Title: Oryza sativa Os02g0668100 – Os02g0668100 protein [Q6ET88]

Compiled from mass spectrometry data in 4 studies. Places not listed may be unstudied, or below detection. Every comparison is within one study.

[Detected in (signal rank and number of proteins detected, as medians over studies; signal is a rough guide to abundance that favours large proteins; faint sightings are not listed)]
• shoot  #2200 of 4300 (1 study)
• shoot (Oryza sativa with Rhizoctonia solani)  #2200 of 4300 (1 study)
• seedling  #2800 of 4200 (1 study)
• leaf  #3900 of 8200 (2 studies, 3900 to 4000)